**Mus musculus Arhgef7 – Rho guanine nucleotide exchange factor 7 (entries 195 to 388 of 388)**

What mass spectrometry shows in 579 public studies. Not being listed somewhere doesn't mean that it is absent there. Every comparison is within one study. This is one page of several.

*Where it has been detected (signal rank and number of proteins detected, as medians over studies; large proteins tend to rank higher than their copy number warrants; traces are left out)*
3T3-L1 adipocytes: #1800 of 3000 (1 study)
circle of Willis: #2100 of 4000 (1 study)
preMegE bone marrow progenitors: #2200 of 4200 (1 study)
lung neutrophils: #2200 of 4000 (2 studies, 2100 to 2200)
aorta: #2200 of 4000 (4 studies, 1100 to 2800)
pelvis: #2700 of 6100 (1 study)
peritoneal exudate cells: #2400 of 4700 (1 study)
bone marrow neutrophils: #2200 of 4000 (3 studies, 2100 to 2300)
back skin: #2100 of 3600 (1 study)
skin: #1800 of 2700 (3 studies, 1600 to 2000)
pluripotent stem cells: #2900 of 7000 (1 study)
Th17 cells: #2800 of 6000 (1 study)
pancreatic islets: #3000 of 7200 (4 studies, 2400 to 3700)
bone marrow-derived dendritic cells: #2000 of 3200 (1 study)
colon: #2800 of 6100 (6 studies, 1400 to 4600)
femur: #2800 of 6200 (1 study)
paw skin: #3000 of 6900 (2 studies, 2400 to 3600)
forearm bone: #2900 of 6400 (1 study)
ventral tegmental area: #2100 of 3200 (1 study)
cortex: #2700 of 5400 (2 studies, 1100 to 4300)
MEF cells: #2600 of 5100 (1 study)
hematopoietic progenitor cells: #3000 of 6600 (1 study)
ileum: #2900 of 6100 (1 study)
retina: #2700 of 5400 (6 studies, 1300 to 3200)
soleus muscle: #2600 of 5000 (3 studies, 2600 to 3300)
pancreatic epithelial cells: #2700 of 5400 (1 study)
cecum: #2400 of 4200 (1 study)
MIN6 cells: #3400 of 8300 (1 study)
J774A.1 cells: #2900 of 5900 (1 study)
fetal liver HSPCs: #2300 of 3800 (1 study)
dorsal root ganglion: #3300 of 7900 (3 studies, 2400 to 3400)
proximal colon: #2900 of 5900 (1 study)
liver: #2900 of 5900 (43 studies, middle half 2300 to 3400)
reprogrammed hepatocytes: #2300 of 3800 (1 study)
CD4+ T cells: #3200 of 7100 (7 studies, 1700 to 4200)
distal colon: #3000 of 6000 (1 study)
quadriceps muscle: #2600 of 4700 (2 studies, 2200 to 3100)
brown adipose tissue: #3000 of 5600 (6 studies, 1500 to 3100)
spinal cord: #2300 of 3400 (4 studies, 1900 to 2900)
astrocytes: #3300 of 6800 (2 studies, 3200 to 3300)
peritoneal macrophages: #3300 of 6800 (1 study)
blood basophils: #2400 of 3700 (1 study)
AML12 cells: #3100 of 5800 (2 studies, 2300 to 3900)
C2C12 myotubes: #2500 of 3800 (3 studies, 430 to 3900)
submandibular gland: #2500 of 3600 (1 study)
gastric epithelial cells: #2700 of 4400 (1 study)
embryonic stem cells: #2900 of 5100 (22 studies, middle half 2400 to 3100)
lineage-negative bone marrow cells: #2600 of 4000 (1 study)
alveolar macrophages: #2600 of 4000 (1 study)
calvarial osteoblasts: #2900 of 4800 (1 study)
colon (Mus musculus with Citrobacter rodentium): #2900 of 4700 (1 study)
activated splenocytes: #3000 of 5000 (1 study)
pancreatic cancer cells: #3600 of 7100 (1 study)
mammary xenograft tumor (Homo sapiens with Mus musculus): #3900 of 8100 (1 study)
cortical GFP-negative cells: #3000 of 4700 (1 study)
T-cell blasts: #2800 of 4100 (1 study)
gastruloids: #3200 of 5000 (1 study)
Paneth cells: #3100 of 4600 (1 study)
liver-recruited macrophages: #3100 of 4600 (1 study)
small intestine epithelium: #3200 of 4900 (1 study)
marginal zone B cells: #3200 of 4900 (1 study)
splenic marginal zone B cells: #3300 of 4900 (1 study)
hippocampal graft (Homo sapiens with Mus musculus): #4200 of 7600 (1 study)
hepatocytes: #4100 of 7100 (2 studies, 3800 to 4400)
lung adenocarcinoma cells: #3600 of 5500 (1 study)
γδT17 cells: #3800 of 6100 (1 study)
splenic red pulp macrophages: #4200 of 6400 (1 study)

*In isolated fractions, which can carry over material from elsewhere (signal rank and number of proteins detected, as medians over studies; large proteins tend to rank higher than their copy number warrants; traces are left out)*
RAW264.7 cells, phagosomes: #250 of 2800 (1 study)
cerebral cortex, synaptoneurosomes: #590 of 8600 (1 study)
brain endothelial cells, extracellular vesicles: #630 of 4900 (1 study)
bone marrow, cytoplasm: #790 of 7300 (1 study)
cortical neuron neurites, neurites: #760 of 4500 (1 study)
embryonic fibroblasts, chromatin gradient fraction 2: #500 of 1900 (1 study)
brain, synaptoneurosomes: #780 of 4300 (1 study)
brain, synaptic vesicles: #700 of 3100 (1 study)
neocortex, 80S ribosomes: #630 of 2200 (1 study)
lung, nuclear extract: #1200 of 7400 (1 study)
T-cell blasts, T-cell immunological synaptosomes: #810 of 3300 (1 study)
SCLC cells, extracellular vesicles: #690 of 2300 (1 study)
striatum, synaptosomes: #1300 of 7800 (1 study)
dermal microvascular endothelial cells, extracellular vesicles: #860 of 3300 (1 study)
hippocampus, synaptosomes: #1100 of 5000 (3 studies, 840 to 2000)
cerebral cortex, synaptosomes: #1400 of 6400 (2 studies, 840 to 1900)
brain, membranes: #1100 of 3900 (3 studies, 610 to 1100)
small intestinal epithelial cells, cytosol: #1300 of 4900 (1 study)
hippocampus, cytosol: #1700 of 7800 (1 study)
MH-S cells, extracellular vesicles: #1200 of 4300 (1 study)
heart, membranes: #1400 of 4900 (1 study)
cortical neuron soma, soma: #1600 of 5800 (1 study)
heart left ventricle, soluble fraction: #1500 of 5500 (1 study)
cerebral cortex, cytosol: #1900 of 8200 (1 study)
bone marrow, membranes: #2100 of 8900 (1 study)
kidney, nuclear extract: #2000 of 7200 (1 study)

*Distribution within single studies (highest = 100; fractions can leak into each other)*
glomerular endothelial cells 100, mesangial cells 25, podocytes 24
brain 100, kidney 53, liver 35
cultured microglia 100, BV-2 cells 52, microglia 25
brain 100, kidney 59, liver 39
brain 100, lung 98, spleen 70, bone marrow 63, down to liver 28
sciatic nerve 100, dorsal spinal cord 90, dorsal root ganglion 51, paw skin 40
fractions of 4T1 cells: large extracellular vesicles 100, small extracellular vesicles 90, 2800 g pellet 57, blebbisomes 49, down to motile vesicles 39

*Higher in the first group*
wild-type C. rodentium-attached cells (6 dpi) vs uninfected — EpCAM+ colonic epithelial cells sorted from distal colon of C57BL/6 mice — 1.6× (n=3)
CRM12 C. rodentium-attached cells (6 dpi) vs uninfected — EpCAM+ colonic epithelial cells sorted from distal colon of C57BL/6 mice — 1.5× (n=3)
C. rodentium-attached vs non-attached cells, wild-type infection at 6 dpi — EpCAM+ colonic epithelial cells sorted from distal colon of C57BL/6 mice — 1.4× (n=3)
C. rodentium-attached vs non-attached cells, CRM12 infection at 6 dpi — EpCAM+ colonic epithelial cells sorted from distal colon of C57BL/6 mice — 1.3× (n=3)
4 weeks high-fat diet then 4 weeks chow vs 8 weeks regular chow — epididymal visceral white adipose tissue of mice — 2.9× (n=5)
120 h vs 0 h — mouse embryonic stem cell-derived gastruloids — 1.7× (n=3)
unilateral ureteral obstruction vs sham operation — kidney of adult mice — 5.4× (n=5)
advanced NASH (fibrotic) vs normal — liver of mice — 1.6× (n=8)
32 °C vs 37 °C, both in 350 mOsm/l medium — quiescent primary lung fibroblasts from mice, grown to confluence in culture — 1.3× (n=2)
Maea conditional knockout vs wild type — sorted blood reticulocytes of mice — 1.3× (n=3)
Ube2h conditional knockout vs wild type — sorted blood reticulocytes of mice — 1.4× (n=3)
Ube2h conditional knockout (Vav1-Cre) vs wild type — sorted blood reticulocytes of mice — 1.5× (n=3)

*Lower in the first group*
activated vs naive — primary B cells from mouse lymph nodes — 1.9× (n=3)
anti-CD40 + IL-4 (40 h) vs naive — B cells purified from lymph nodes of adult C57BL/6 mice — 1.7× (n=3)
anti-IgM (40 h) vs naive — B cells purified from lymph nodes of adult C57BL/6 mice — 1.6× (n=3)
anti-IgM + anti-CD40 (40 h) vs naive — B cells purified from lymph nodes of adult C57BL/6 mice — 1.8× (n=3)
anti-IgM + anti-CD40 + IL-4 (40 h) vs naive — B cells purified from lymph nodes of adult C57BL/6 mice — 1.7× (n=3)
anti-IgM + IL-4 (40 h) vs naive — B cells purified from lymph nodes of adult C57BL/6 mice — 1.7× (n=3)
blastocyst vs full-grown oocyte — blastocysts from C57BL/6J female x PWK/PhJ male mice, cultured in vitro from 8-cell embryos vs full-grown oocytes of C57BL/6J female mice — 6.3× (n=2)
CYLD-deficient vs wild-type, day 4 of reprogramming — mouse embryonic fibroblasts and early iPSC colonies during reprogramming with Yamanaka factors — 1.5× (n=3)
serum/LIF steady state vs 2iL ground state — mouse E14Tg2a embryonic stem cells — 1.5× (n=3)
4 weeks vs 1 week of age — liver of C57BL/6J mice — 1.6× (n=10)
4F mini-oocytes (day 21) vs in vivo fully grown oocytes — oocyte-like cells (mini-oocytes) induced in culture from mouse embryonic stem cells vs fully grown oocytes collected from ovaries of mice — 1.8× (n=3)
Mfn2 knockout vs control, at 8 weeks — YFP-high sorted Purkinje neurons of mice — 2× (n=3)
IFN-γ activation vs resting — phagosomes isolated from RAW264.7 mouse macrophages — 2.2× (n=3)
glutamatergic neuron-specific Fbxo7 knockout vs wild type — synaptic membrane fraction from striatum of mice — 1.5× (n=3)

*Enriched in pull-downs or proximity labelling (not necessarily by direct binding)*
anti-MYT1L pull-down vs IgG control, in wild-type mice — immunoprecipitates from brain hemispheres of newborn (P0) mice — 3.6× (n=3)
anti-MYT1L pull-down vs IgG control, in heterozygous Myt1l mutant mice — immunoprecipitates from brain hemispheres of newborn (P0) mice — 7.2× (n=3)
anti-MYT1L pull-down vs IgG control, in homozygous Myt1l mutant mice — immunoprecipitates from brain hemispheres of newborn (P0) mice — 4.1× (n=3)
BirA*-GIT1 proximity labelling vs BirA* alone — streptavidin pull-downs of biotinylated proteins from mouse im-PSC-C2 pancreatic fibroblasts — quantified only in GIT1 bait (n=3)
BirA*-β-Pix proximity labelling vs BirA* control — streptavidin pull-downs of biotinylated proteins from mouse im-PSC-C2 pancreatic fibroblasts — quantified only in β-Pix bait (n=3)
GFP-N-WASP pull-down vs GFP alone, both unstimulated for 15 min — GFP-Trap pull-downs from N-WASP CRISPR knockout mouse KPC pancreatic cancer cells stably expressing GFP or GFP-N-WASP — 25× (n=3)
GFP-N-WASP pull-down vs GFP alone, both unstimulated for 60 min — GFP-Trap pull-downs from N-WASP CRISPR knockout mouse KPC pancreatic cancer cells stably expressing GFP or GFP-N-WASP — 18× (n=3)
GFP-N-WASP pull-down vs GFP alone, both stimulated with LPA for 15 min — GFP-Trap pull-downs from N-WASP CRISPR knockout mouse KPC pancreatic cancer cells stably expressing GFP or GFP-N-WASP — 11× (n=3)
BMAL1 pull-down vs IgG control, ZT7 — chromatin immunoprecipitates from formaldehyde-crosslinked lung of C57BL/6N mice — 2.7× (n=3)
GFP-liprin-α1 pull-down vs GFP alone, basal glucose — anti-GFP pull-downs from mouse MIN6 cells expressing GFP-liprin-α1 vs anti-GFP pull-downs from mouse MIN6 cells expressing GFP — quantified only in Liprin basal (n=3)
wild-type Cplx4 peptide pull-down vs SNARE-binding-deficient mutant Cplx4 peptide pull-down — Cplx4 peptide affinity purifications from detergent extracts of adult mouse retina — 2.1× (n=6, technical repeats)
Hic-5-BirA* pull-down vs BirA* empty vector pull-down — streptavidin pull-downs of nuclear fractions from mouse squamous cell carcinoma cells expressing FAK — quantified only in Hic-5-BirA* (n=3)

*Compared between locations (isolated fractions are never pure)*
MoVes vs small EVs — extracellular vesicles from mouse 4T1 breast cancer cells — 1.9× lower (n=3)
MoVes vs large EVs — extracellular vesicles from mouse 4T1 breast cancer cells — 2.8× lower (n=3)
brain capillary fraction vs whole brain lysate — Mus musculus — 1.7× lower (n=4)
dorsal spinal cord vs dorsal root ganglia — Mus musculus — 1.8× higher (n=6)
kidney vs brain — Mus musculus — 1.9× lower (n=2)
kidney vs brain — Mus musculus — 1.7× lower (n=2)
kidney vs liver, ZT4 — Mus musculus nuclear extract — 1.7× higher (n=3)
kidney vs liver, ZT7 — Mus musculus nuclear extract — 1.9× higher (n=3)
kidney vs liver, ZT10 — Mus musculus nuclear extract — 1.9× higher (n=3)
liver vs brain — Mus musculus — 2.9× lower (n=2)
liver vs brain — Mus musculus — 2.6× lower (n=2)
lung vs liver, ZT7 — Mus musculus nuclear extract — 3.4× higher (n=3)
lung vs liver, ZT10 — Mus musculus nuclear extract — 4.3× higher (n=3)
mesangial cells vs endothelial cells — Mus musculus — 4× lower (n=5)
podocytes vs endothelial cells — Mus musculus — 4.1× lower (n=5)
TIS vs parental cell lysate — Mus musculus T-cell blasts — 14× higher (n=3)
exosomes vs parental cell lysate — Mus musculus T-cell blasts — 6.7× higher (n=3)

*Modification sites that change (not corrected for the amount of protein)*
S132 phosphorylation (Q9ES28): TrkC D240A;D242A knock-in vs wild type — cortex of 4-6 week-old mice — 1.7× lower (n=4)
S164 phosphorylation (Q9ES28): Ybx1 shRNA knockdown vs non-targeting shRNA — mouse Ba/F3 pro-B cells expressing JAK2 V617F — 1.6× lower (n=4)
S164 phosphorylation (Q9ES28): 72 h of epiblast-like cell induction vs untreated — mouse embryonic stem cells (E14TG2a) differentiated towards epiblast-like cells — 2.8× higher (n=4)
S228 phosphorylation (Q9ES28): JAK2 V617F vs wild-type JAK2, both untreated — mouse Ba/F3 pro-B cells expressing JAK2 — 2.9× lower (n=4)
S228 phosphorylation (Q9ES28): Fgfr2 lacking exon 18 overexpression vs GFP — mouse NMuMG mammary epithelial cells stably expressing the indicated construct — 2.8× higher (n=4)
S228 phosphorylation (Q9ES28): Fgfr2 lacking exon 18 vs full-length Fgfr2 — mouse NMuMG mammary epithelial cells stably expressing the indicated construct — 2.3× higher (n=4)
S236 phosphorylation (Q9ES28): Fgfr2 lacking exon 18 overexpression vs GFP — mouse NMuMG mammary epithelial cells stably expressing the indicated construct — 3.7× higher (n=4)
S236 phosphorylation (Q9ES28): Fgfr2 lacking exon 18 vs full-length Fgfr2 — mouse NMuMG mammary epithelial cells stably expressing the indicated construct — 2.9× higher (n=4)
S236 phosphorylation (Q9ES28): Fgfr2 lacking exon 18 fused to Bicc1 vs full-length Fgfr2 fused to Bicc1 — mouse NMuMG mammary epithelial cells stably expressing the indicated construct — 2× higher (n=3)
S447 phosphorylation (Q9ES28): 450 mOsm/l medium vs 350 mOsm/l control, both at 37 °C — quiescent primary lung fibroblasts from mice, grown to confluence in culture — 1.5× higher (n=2)
S497 phosphorylation (Q9ES28): ruxolitinib and EPO vs EPO alone, wild-type JAK2 — mouse Ba/F3 pro-B cells expressing JAK2 — 1.6× higher (n=4)
S497 phosphorylation (Q9ES28): P301S (PS19) tauopathy model vs wild type — brain (anterior left hemisphere) of mice — 1.6× lower (n=4)
S655 phosphorylation (Q9ES28): 450 mOsm/l medium vs 350 mOsm/l control, both at 37 °C — quiescent primary lung fibroblasts from mice, grown to confluence in culture — 1.7× higher (n=2)
S673 phosphorylation (Q9ES28): insulin stimulation vs no insulin, both untreated — 3T3-L1 adipocytes differentiated in culture from fibroblasts — 1.6× higher (n=4)
S673 phosphorylation (Q9ES28): insulin (100 nM, 10 min) vs no insulin, in control cells — mouse 3T3-L1 adipocytes differentiated in culture — 2.1× higher (n=6)
S673 phosphorylation (Q9ES28): insulin (100 nM, 10 min) vs no insulin, in dexamethasone-treated cells — mouse 3T3-L1 adipocytes differentiated in culture — 1.9× higher (n=4)
S673 phosphorylation (Q9ES28): insulin (100 nM, 10 min) vs no insulin, in MPQ-treated cells — mouse 3T3-L1 adipocytes differentiated in culture — 2.1× higher (n=4)
S673 phosphorylation (Q9ES28): antimycin A vs untreated, both insulin-stimulated — mouse 3T3-L1 adipocytes differentiated in culture — 1.6× lower (n=4)
S673 phosphorylation (Q9ES28): MEK inhibitor vs DMSO — mouse Ba/F3 pro-B cells expressing JAK2 V617F — quantified only in DMSO (n=4)
S673 phosphorylation (Q9ES28): quizartinib (24 h) vs untreated — mouse Ba/F3 cells expressing FLT3-ITD with the insertion in the juxtamembrane domain — 2.5× lower (n=4)
S673 phosphorylation (Q9ES28): 30 min of epiblast-like cell induction vs untreated — mouse embryonic stem cells (E14TG2a) differentiated towards epiblast-like cells — 7× higher (n=4)
S673 phosphorylation (Q9ES28): 1 h of epiblast-like cell induction vs untreated — mouse embryonic stem cells (E14TG2a) differentiated towards epiblast-like cells — 6.9× higher (n=4)
S673 phosphorylation (Q9ES28): Fgfr2 lacking exon 18 overexpression vs GFP — mouse NMuMG mammary epithelial cells stably expressing the indicated construct — 1.9× higher (n=4)
S673 phosphorylation (Q9ES28): Fgfr2 lacking exon 18 vs full-length Fgfr2 — mouse NMuMG mammary epithelial cells stably expressing the indicated construct — 1.7× higher (n=4)
S673 phosphorylation (Q9ES28): Fgfr2 lacking exon 18 fused to Bicc1 vs full-length Fgfr2 fused to Bicc1 — mouse NMuMG mammary epithelial cells stably expressing the indicated construct — 1.5× higher (n=3)
S682 phosphorylation (Q9ES28): HBSS starvation (1 h) vs fed DMEM, in ULK1-re-expressing cells — ULK1/ULK2 double knockout mouse embryonic fibroblasts — 2.5× lower (n=5)
S682 phosphorylation (Q9ES28): Fgfr2 lacking exon 18 vs full-length Fgfr2 — mouse NMuMG mammary epithelial cells stably expressing the indicated construct — quantified only in Fgfr2-FL (n=4)
S7 phosphorylation (UID3321): 0.1 Gy X-rays vs unirradiated, 24 h after irradiation — mouse IB10 embryonic stem cells — 1.6× higher (n=6)
S776 phosphorylation (Q9ES28): insulin stimulation vs no insulin, both untreated — 3T3-L1 adipocytes differentiated in culture from fibroblasts — 1.9× lower (n=4)
S776 phosphorylation (Q9ES28): insulin (100 nM, 10 min) vs no insulin, in MPQ-treated cells — mouse 3T3-L1 adipocytes differentiated in culture — 1.8× lower (n=4)
S776 phosphorylation (Q9ES28): JAK2 V617F vs wild-type JAK2, both untreated — mouse Ba/F3 pro-B cells expressing JAK2 — quantified only in V617F untreated (n=4)
S776 phosphorylation (Q9ES28): enalapril and metoprolol vs saline, in sham-operated mice — left ventricle tissue of adult mice — 2.8× lower (n=6)
S776 phosphorylation (Q9ES28): long-acting glucagon analogue vs vehicle, chow diet — liver of mice — 1.8× higher (n=4)
S776 phosphorylation (Q9ES28): 450 mOsm/l medium vs 350 mOsm/l control, both at 37 °C — quiescent primary lung fibroblasts from mice, grown to confluence in culture — 1.5× higher (n=2)
S776 phosphorylation (Q9ES28): compound 258 (2 h) vs vehicle (2 h) — muscle bundles of mice — 2.2× higher (n=5)
S776 phosphorylation (Q9ES28): compound 258 (30 min) vs vehicle (30 min) — muscle bundles of mice — 2.6× higher (n=5)
S776 phosphorylation (Q9ES28): day 3 vs day 1 after plating, wild-type Erk1 — mouse NIH3T3 cell clones stably expressing human Erk1 — 2.4× higher (n=3)
T683 phosphorylation (Q9ES28): HBSS starvation (1 h) vs fed DMEM, in ULK1-re-expressing cells — ULK1/ULK2 double knockout mouse embryonic fibroblasts — 2.9× lower (n=5)
Y811 phosphotyrosine (Q9ES28): Fgfr2 lacking exon 18 vs full-length Fgfr2 — mouse NMuMG mammary epithelial cells stably expressing the indicated construct — 4.3× lower (n=3)